## Rnd3 Rho-related GTP-binding protein RhoE in Mus musculus

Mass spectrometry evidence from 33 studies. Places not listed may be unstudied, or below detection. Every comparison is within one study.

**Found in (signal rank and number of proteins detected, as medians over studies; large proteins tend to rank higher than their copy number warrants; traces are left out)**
- pancreatic cancer organoids [#2600 of 5100 (1 study)]
- embryonic fibroblasts [#3200 of 6700 (9 studies, middle half 2900 to 3600)]
- podocytes [#3700 of 7400 (1 study)]
- lung fibroblasts [#3800 of 7100 (1 study)]
- embryo head [#3900 of 7400 (1 study)]
- tenocytes [#3900 of 6200 (1 study)]
- thoracic aorta [#4400 of 7900 (1 study)]
- spinal cord neural stem cells [#3600 of 5400 (1 study)]
- small cell lung cancer cells [#3900 of 5700 (1 study)]
- neural progenitor cells [#4200 of 6300 (1 study)]
- subcutaneous adipose tissue [#5000 of 8700 (1 study)]
- fibroblasts [#4900 of 7900 (1 study)]
- hepatoma cells [#5300 of 8600 (1 study)]
- posterior presomitic mesoderm [#5100 of 7800 (1 study)]
- anterior presomitic mesoderm [#5200 of 7800 (1 study)]
- somites [#5300 of 7800 (1 study)]
- visceral adipose tissue [#5600 of 8700 (1 study)]
- glomeruli [#6400 of 9700 (1 study)]

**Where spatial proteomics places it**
- plasma membrane (UniProt gives Golgi) [E14TG2a cells]

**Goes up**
- cytoplasmic fraction of bone marrow cells from INR leukemic mice co-cultured with bone marrow endothelial cells | Compound 27 Elovl1 inhibitor (5 days) vs vehicle | 6.5× (n=3)
- membrane fraction of bone marrow cells from INR leukemic mice co-cultured with bone marrow endothelial cells | Compound 27 Elovl1 inhibitor (7 days) vs vehicle | 1.5× (n=3)
- C2C12 mouse myoblast cells | Zbed6 knockout vs wild type | 1.8×
- primary CD4+ T cells from mice transduced with an empty vector | CD3/CD28 activation for 24 h vs non-stimulated, empty vector | quantified only in Control 24 h (n=4)
- primary CD4+ T cells from mice transduced with an empty vector | CD3/CD28 activation for 48 h vs non-stimulated, empty vector | quantified only in Control 48 h (n=4)
- inguinal white adipose tissue of adult male C57BL/6J mice | high-fat diet-induced obesity vs chow-fed control | 3.6× (n=5)
- mouse MBEC4 brain microvascular endothelial cells | low arginine vs normal arginine medium, both with GCN2iB | 3× (n=3)

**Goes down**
- EpCAM+ colonic epithelial cells sorted from distal colon of C57BL/6 mice | wild-type C. rodentium-attached cells (6 dpi) vs uninfected | 4.9× (n=3)
- EpCAM+ colonic epithelial cells sorted from distal colon of C57BL/6 mice | CRM12 C. rodentium-attached cells (6 dpi) vs uninfected | 2.3× (n=3)
- EpCAM+ colonic epithelial cells sorted from distal colon of C57BL/6 mice | C. rodentium-attached vs non-attached cells, wild-type infection at 6 dpi | 1.8× (n=3)
- TRF2ts Trf2-/-;p53-/- mouse embryonic fibroblasts | LB100 vs control shRNA without drug, both after 3 h telomere uncapping at 37 °C | 1.6× (n=3)
- intestinal epithelial cells isolated from the colon of mice | wild-type Citrobacter rodentium infection vs uninfected | 1.5× (n=2)
- cultured mouse keratinocytes co-cultured with dermal fibroblasts | Foxn1 overexpression vs GFP control, both in normoxia | 1.9×
- liver of mice | advanced NASH (fibrotic) vs normal | 2.1× (n=8)